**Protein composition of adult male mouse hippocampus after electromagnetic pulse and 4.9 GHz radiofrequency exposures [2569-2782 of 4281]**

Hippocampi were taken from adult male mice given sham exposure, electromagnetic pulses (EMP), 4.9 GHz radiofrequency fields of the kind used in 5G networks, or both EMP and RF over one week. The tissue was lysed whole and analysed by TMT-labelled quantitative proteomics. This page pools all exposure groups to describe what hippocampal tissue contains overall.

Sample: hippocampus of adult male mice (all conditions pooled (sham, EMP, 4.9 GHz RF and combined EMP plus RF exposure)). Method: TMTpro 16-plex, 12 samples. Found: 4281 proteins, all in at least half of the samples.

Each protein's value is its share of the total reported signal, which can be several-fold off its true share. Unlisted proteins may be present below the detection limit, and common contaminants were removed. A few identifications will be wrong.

2569. Elmo1 (Engulfment and cell motility protein 1)  49 ppm
2570. Hspa12b (Heat shock 70 kDa protein 12B)  49 ppm
2571. Scn8a (Sodium channel protein type 8 subunit alpha)  49 ppm
2572. Cpt1a (Carnitine O-palmitoyltransferase 1, liver isoform)  49 ppm
2573. Numb (Protein numb homolog)  49 ppm
2574. Enpp6 (Glycerophosphocholine cholinephosphodiesterase ENPP6)  49 ppm
2575. Fgf12 (Fibroblast growth factor 12)  49 ppm
2576. Anpep (Aminopeptidase N)  49 ppm
2577. Ncoa7 (Nuclear receptor coactivator 7)  49 ppm
2578. Erlec1 (Endoplasmic reticulum lectin 1)  48 ppm
2579. Nrip3 (Nuclear receptor-interacting protein 3)  48 ppm
2580. Dab2ip (Disabled homolog 2-interacting protein)  48 ppm
2581. Upf2 (Regulator of nonsense transcripts 2)  48 ppm
2582. Plxnd1 (Plexin-D1)  48 ppm
2583. Eri3 (ERI1 exoribonuclease 3)  48 ppm
2584. Plcxd3 (PI-PLC X domain-containing protein 3)  48 ppm
2585. Pik3ca (Phosphatidylinositol 4,5-bisphosphate 3-kinase catalytic subunit alpha isoform)  48 ppm
2586. Stk4 (Serine/threonine-protein kinase 4)  48 ppm
2587. Tfam (Transcription factor A, mitochondrial)  48 ppm
2588. Agrn (Agrin)  48 ppm
2589. Armt1 (Damage-control phosphatase ARMT1)  48 ppm
2590. Rae1 (mRNA export factor)  48 ppm
2591. Borcs7 (BLOC-1-related complex subunit 7)  48 ppm
2592. Bcap29 (B-cell receptor-associated protein 29)  48 ppm
2593. Slc30a9 (Proton-coupled zinc antiporter SLC30A9, mitochondrial)  48 ppm
2594. Cryzl1 (Quinone oxidoreductase-like protein 1)  48 ppm
2595. Bles03 (UPF0696 protein C11orf68 homolog)  48 ppm
2596. Ilk (Scaffold protein ILK)  48 ppm
2597. Stxbp3 (Syntaxin-binding protein 3)  48 ppm
2598. Avl9 (Late secretory pathway protein AVL9 homolog)  48 ppm
2599. Ccdc177 (Coiled-coil domain-containing protein 177)  48 ppm
2600. Mdp1 (Magnesium-dependent phosphatase 1)  48 ppm
2601. Strn4 (Striatin-4)  48 ppm
2602. Lzic (Protein LZIC)  48 ppm
2603. Ap3s2 (AP-3 complex subunit sigma-2)  48 ppm
2604. Tusc2 (Tumor suppressor candidate 2)  48 ppm
2605. Ddc (Aromatic-L-amino-acid decarboxylase)  47 ppm
2606. Ap3b1 (AP-3 complex subunit beta-1)  47 ppm
2607. Gabrb1 (Gamma-aminobutyric acid receptor subunit beta-1)  47 ppm
2608. Agpat1 (1-acyl-sn-glycerol-3-phosphate acyltransferase alpha)  47 ppm
2609. Uap1 (UDP-N-acetylhexosamine pyrophosphorylase)  47 ppm
2610. Rragc (Ras-related GTP-binding protein C)  47 ppm
2611. Pik3c2a (Phosphatidylinositol 4-phosphate 3-kinase C2 domain-containing subunit alpha)  47 ppm
2612. Tkfc (Triokinase/FMN cyclase)  47 ppm
2613. Cacng2 (Voltage-dependent calcium channel gamma-2 subunit)  47 ppm
2614. Ptcd3 (Small ribosomal subunit protein mS39)  47 ppm
2615. Enah (Protein enabled homolog)  47 ppm
2616. Exoc6 (Exocyst complex component 6)  47 ppm
2617. Sorcs2 (VPS10 domain-containing receptor SorCS2)  47 ppm
2618. Mybbp1a (Myb-binding protein 1A)  47 ppm
2619. Syt17 (Synaptotagmin-17)  47 ppm
2620. Prex1 (Phosphatidylinositol 3,4,5-trisphosphate-dependent Rac exchanger 1 protein)  47 ppm
2621. Me2 (NAD-dependent malic enzyme, mitochondrial)  47 ppm
2622. Yjefn3 (YjeF N-terminal domain-containing protein 3)  47 ppm
2623. Preb (Guanine nucleotide-exchange factor SEC12)  46 ppm
2624. Tjp2 (Tight junction protein 2)  46 ppm
2625. Cfap418 (Cilia- and flagella-associated protein 418)  46 ppm
2626. Ppp1r12b (Protein phosphatase 1 regulatory subunit 12B)  46 ppm
2627. Sncg (Gamma-synuclein)  46 ppm
2628. Htra2 (Serine protease HTRA2, mitochondrial)  46 ppm
2629. Rgs17 (Regulator of G-protein signaling 17)  46 ppm
2630. Phka1 (Phosphorylase b kinase regulatory subunit alpha, skeletal muscle isoform)  46 ppm
2631. Slitrk5 (SLIT and NTRK-like protein 5)  46 ppm
2632. Msrb2 (Methionine-R-sulfoxide reductase B2, mitochondrial)  46 ppm
2633. Rgs7bp (Regulator of G-protein signaling 7-binding protein)  46 ppm
2634. Rpl15 (Large ribosomal subunit protein eL15)  46 ppm
2635. Ppil1 (Peptidyl-prolyl cis-trans isomerase-like 1)  46 ppm
2636. Nae1 (NEDD8-activating enzyme E1 regulatory subunit)  46 ppm
2637. Grcc10 (Protein C10)  46 ppm
2638. Ube3c (Ubiquitin-protein ligase E3C)  46 ppm
2639. Rb1cc1 (RB1-inducible coiled-coil protein 1)  46 ppm
2640. Them4 (Acyl-coenzyme A thioesterase THEM4)  46 ppm
2641. Tsnax (Translin-associated protein X)  45 ppm
2642. Ndufa11 (NADH dehydrogenase [ubiquinone] 1 alpha subcomplex subunit 11)  45 ppm
2643. Cbarp (Voltage-dependent calcium channel beta subunit-associated regulatory protein)  45 ppm
2644. Chmp3 (Charged multivesicular body protein 3)  45 ppm
2645. Sephs2 (Selenide, water dikinase 2)  45 ppm
2646. Zc3hc1 (Zinc finger C3HC-type protein 1)  45 ppm
2647. Elp3 (Elongator complex protein 3)  45 ppm
2648. Tra2b (Transformer-2 protein homolog beta)  45 ppm
2649. Tars2 (Threonine--tRNA ligase, mitochondrial)  45 ppm
2650. Kpna1 (Importin subunit alpha-5)  45 ppm
2651. Prpf4 (U4/U6 small nuclear ribonucleoprotein Prp4)  45 ppm
2652. Snrk (SNF-related serine/threonine-protein kinase)  45 ppm
2653. Cog7 (Conserved oligomeric Golgi complex subunit 7)  45 ppm
2654. Adar (Double-stranded RNA-specific adenosine deaminase)  45 ppm
2655. Pam (Peptidyl-glycine alpha-amidating monooxygenase)  45 ppm
2656. Yme1l1 (ATP-dependent zinc metalloprotease YME1L1)  45 ppm
2657. Tenm3 (Teneurin-3)  45 ppm
2658. Ccdc25 (Coiled-coil domain-containing protein 25)  45 ppm
2659. Adcy5 (Adenylate cyclase type 5)  45 ppm
2660. Plin3 (Perilipin-3)  45 ppm
2661. Xkr4 (XK-related protein 4)  45 ppm
2662. Atp5if1 (ATPase inhibitor, mitochondrial)  45 ppm
2663. Fmr1 (Fragile X messenger ribonucleoprotein 1)  45 ppm
2664. Taok2 (Serine/threonine-protein kinase TAO2)  45 ppm
2665. Mrpl50 (Large ribosomal subunit protein mL50)  45 ppm
2666. Dmxl1 (DmX-like protein 1)  44 ppm
2667. Macroh2a2 (Core histone macro-H2A.2)  44 ppm
2668. Ate1 (Arginyl-tRNA--protein transferase 1)  44 ppm
2669. Crbn (Protein cereblon)  44 ppm
2670. Aifm1 (Apoptosis-inducing factor 1, mitochondrial)  44 ppm
2671. Chchd2 (Coiled-coil-helix-coiled-coil-helix domain-containing protein 2)  44 ppm
2672. Ak2 (Adenylate kinase 2, mitochondrial)  44 ppm
2673. Grk6 (G protein-coupled receptor kinase 6)  44 ppm
2674. Jagn1 (Protein jagunal homolog 1)  44 ppm
2675. Btbd17 (BTB/POZ domain-containing protein 17)  44 ppm
2676. Stt3a (Dolichyl-diphosphooligosaccharide--protein glycosyltransferase subunit STT3A)  44 ppm
2677. Gabbr1 (Gamma-aminobutyric acid type B receptor subunit 1)  44 ppm
2678. Inpp5f (Phosphatidylinositide phosphatase SAC2)  44 ppm
2679. Dyrk1a (Dual specificity tyrosine-phosphorylation-regulated kinase 1A)  44 ppm
2680. Fsip2 (Fibrous sheath-interacting protein 2)  44 ppm
2681. Rpl26 (Large ribosomal subunit protein uL24)  44 ppm
2682. Lin7b (Protein lin-7 homolog B)  44 ppm
2683. Them6 (Protein THEM6)  44 ppm
2684. Jph1 (Junctophilin-1)  44 ppm
2685. Mta1 (Metastasis-associated protein MTA1)  44 ppm
2686. Agpat5 (1-acyl-sn-glycerol-3-phosphate acyltransferase epsilon)  44 ppm
2687. Nhsl2 (NHS-like protein 2)  44 ppm
2688. Mrps9 (Small ribosomal subunit protein uS9m)  44 ppm
2689. Tusc3 (Dolichyl-diphosphooligosaccharide--protein glycosyltransferase subunit TUSC3)  44 ppm
2690. Dcakd (Dephospho-CoA kinase domain-containing protein)  44 ppm
2691. Tuba8 (Tubulin alpha-8 chain)  44 ppm
2692. Oxsr1 (Serine/threonine-protein kinase OSR1)  43 ppm
2693. Lrrc4b (Leucine-rich repeat-containing protein 4B)  43 ppm
2694. Rtkn (Rhotekin)  43 ppm
2695. Dock7 (Dedicator of cytokinesis protein 7)  43 ppm
2696. Fcsk (L-fucose kinase)  43 ppm
2697. Tomm40l (Mitochondrial import receptor subunit TOM40B)  43 ppm
2698. Nenf (Neudesin)  43 ppm
2699. Gorasp2 (Golgi reassembly-stacking protein 2)  43 ppm
2700. Mfap1a (Microfibrillar-associated protein 1A)  43 ppm
2701. Sgtb (Small glutamine-rich tetratricopeptide repeat-containing protein beta)  43 ppm
2702. Pik3r4 (Phosphoinositide 3-kinase regulatory subunit 4)  43 ppm
2703. Pak5 (Serine/threonine-protein kinase PAK 5)  43 ppm
2704. Trappc2l (Trafficking protein particle complex subunit 2-like protein)  43 ppm
2705. Shfl (Shiftless antiviral inhibitor of ribosomal frameshifting protein homolog)  43 ppm
2706. Rem2 (GTP-binding protein REM 2)  43 ppm
2707. Cnnm2 (Metal transporter CNNM2)  43 ppm
2708. Abcb8 (Mitochondrial potassium channel ATP-binding subunit)  43 ppm
2709. Pcyox1l (Prenylcysteine oxidase 1-like)  42 ppm
2710. Tiam1 (Rho guanine nucleotide exchange factor TIAM1)  42 ppm
2711. Ago1 (Protein argonaute-1)  42 ppm
2712. Scarb2 (Lysosome membrane protein 2)  42 ppm
2713. Rbp1 (Retinol-binding protein 1)  42 ppm
2714. Hcls1 (Hematopoietic lineage cell-specific protein)  42 ppm
2715. Gmpr2 (GMP reductase 2)  42 ppm
2716. Plgrkt (Plasminogen receptor (KT))  42 ppm
2717. Lgi2 (Leucine-rich repeat LGI family member 2)  42 ppm
2718. Tmx4 (Thioredoxin-related transmembrane protein 4)  42 ppm
2719. Coa3 (Cytochrome c oxidase assembly factor 3 homolog, mitochondrial)  42 ppm
2720. Jakmip3 (Janus kinase and microtubule-interacting protein 3)  42 ppm
2721. P01864 (Ig gamma-2A chain C region secreted form)  42 ppm
2722. Mvp (Major vault protein)  42 ppm
2723. Ubl4a (Ubiquitin-like protein 4A)  42 ppm
2724. Ctps1 (CTP synthase 1)  42 ppm
2725. Mlst8 (Target of rapamycin complex subunit LST8)  42 ppm
2726. Rps18 (Small ribosomal subunit protein uS13)  42 ppm
2727. Rpl38 (Large ribosomal subunit protein eL38)  42 ppm
2728. Tbce (Tubulin-specific chaperone E)  42 ppm
2729. Hpx (Hemopexin)  42 ppm
2730. Gnb4 (Guanine nucleotide-binding protein subunit beta-4)  42 ppm
2731. Tubgcp2 (Gamma-tubulin complex component 2)  42 ppm
2732. Limch1 (LIM and calponin homology domains-containing protein 1)  42 ppm
2733. Mix23 (Protein MIX23)  42 ppm
2734. Atg9a (Autophagy-related protein 9A)  41 ppm
2735. Pycr3 (Pyrroline-5-carboxylate reductase 3)  41 ppm
2736. Nrp2 (Neuropilin-2)  41 ppm
2737. Cav1 (Caveolin-1)  41 ppm
2738. Akt1 (RAC-alpha serine/threonine-protein kinase)  41 ppm
2739. Uba5 (Ubiquitin-like modifier-activating enzyme 5)  41 ppm
2740. Slit1 (Slit homolog 1 protein)  41 ppm
2741. Gigyf2 (GRB10-interacting GYF protein 2)  41 ppm
2742. Eif5a2 (Eukaryotic translation initiation factor 5A-2)  41 ppm
2743. Retreg2 (Reticulophagy regulator 2)  41 ppm
2744. Rnf141 (RING finger protein 141)  41 ppm
2745. Slc25a31 (ADP/ATP translocase 4)  41 ppm
2746. Metap2 (Methionine aminopeptidase 2)  41 ppm
2747. Comtd1 (Catechol O-methyltransferase domain-containing protein 1)  41 ppm
2748. Ociad2 (OCIA domain-containing protein 2)  41 ppm
2749. Ranbp3 (Ran-binding protein 3)  41 ppm
2750. Hnrnpll (Heterogeneous nuclear ribonucleoprotein L-like)  41 ppm
2751. Hcn2 (Potassium/sodium hyperpolarization-activated cyclic nucleotide-gated channel 2)  41 ppm
2752. Paip1 (Polyadenylate-binding protein-interacting protein 1)  41 ppm
2753. Atp9a (Probable phospholipid-transporting ATPase IIA)  41 ppm
2754. Nfix (Nuclear factor 1 X-type)  41 ppm
2755. Borcs5 (BLOC-1-related complex subunit 5)  41 ppm
2756. Tbl1x (F-box-like/WD repeat-containing protein TBL1X)  41 ppm
2757. Jakmip1 (Janus kinase and microtubule-interacting protein 1)  41 ppm
2758. Tstd3 (Thiosulfate sulfurtransferase/rhodanese-like domain-containing protein 3)  41 ppm
2759. Atg3 (Ubiquitin-like-conjugating enzyme ATG3)  41 ppm
2760. Homer3 (Homer protein homolog 3)  41 ppm
2761. Prune2 (Protein prune homolog 2)  41 ppm
2762. Fibp (Acidic fibroblast growth factor intracellular-binding protein)  41 ppm
2763. Tgm2 (Protein-glutamine gamma-glutamyltransferase 2)  41 ppm
2764. Slc2a1 (Solute carrier family 2, facilitated glucose transporter member 1)  41 ppm
2765. Cacnb1 (Voltage-dependent L-type calcium channel subunit beta-1)  41 ppm
2766. Stt3b (Dolichyl-diphosphooligosaccharide--protein glycosyltransferase subunit STT3B)  41 ppm
2767. Ttc19 (Tetratricopeptide repeat protein 19, mitochondrial)  41 ppm
2768. Aifm3 (Apoptosis-inducing factor 3)  40 ppm
2769. Fer (Tyrosine-protein kinase Fer)  40 ppm
2770. Mpp1 (55 kDa erythrocyte membrane protein)  40 ppm
2771. Stau2 (Double-stranded RNA-binding protein Staufen homolog 2)  40 ppm
2772. Ccdc22 (Coiled-coil domain-containing protein 22)  40 ppm
2773. Hdgfl2 (Hepatoma-derived growth factor-related protein 2)  40 ppm
2774. Snrpg (Small nuclear ribonucleoprotein G)  40 ppm
2775. Tbl2 (Transducin beta-like protein 2)  40 ppm
2776. Cspg4 (Chondroitin sulfate proteoglycan 4)  40 ppm
2777. Ppp4r4 (Serine/threonine-protein phosphatase 4 regulatory subunit 4)  40 ppm
2778. Clcn7 (H(+)/Cl(-) exchange transporter 7)  40 ppm
2779. Dusp23 (Dual specificity protein phosphatase 23)  40 ppm
2780. Snx3 (Sorting nexin-3)  40 ppm
2781. Tomm34 (Mitochondrial import receptor subunit TOM34)  40 ppm
2782. Ghitm (Growth hormone-inducible transmembrane protein)  40 ppm